Tim-3 (HAVCR2) interactome in primary mouse CD4+ T cells after 15 min of pervanadate

Expanded mouse CD4+ effector T cells expressing One-Strep-tagged Tim-3 from its own gene were treated for 900 seconds with pervanadate, which blocks tyrosine phosphatases and drives broad tyrosine phosphorylation. Tim-3 complexes were then captured on Strep-Tactin beads and compared with the same capture from untagged wild-type cells.

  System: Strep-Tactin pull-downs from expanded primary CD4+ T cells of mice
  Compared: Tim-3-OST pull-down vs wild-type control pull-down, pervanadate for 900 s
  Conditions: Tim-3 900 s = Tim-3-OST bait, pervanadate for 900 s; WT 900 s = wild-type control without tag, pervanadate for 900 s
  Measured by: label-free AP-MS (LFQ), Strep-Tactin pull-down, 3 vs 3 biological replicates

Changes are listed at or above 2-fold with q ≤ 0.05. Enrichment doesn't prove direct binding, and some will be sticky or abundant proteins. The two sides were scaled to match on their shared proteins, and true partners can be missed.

Of 733 proteins tested, 2 were enriched.

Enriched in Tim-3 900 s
Hepatitis A virus cellular receptor 2 homolog (Havcr2): 1100×, 3/3 agree; Thioredoxin-related transmembrane protein 1 (Tmx1): 12×, 3/3 agree.

Besides the bait, the thioredoxin-related transmembrane protein TMX1 is enriched; it is an endoplasmic reticulum resident that may associate with Tim-3 during its folding and glycosylation rather than during signalling.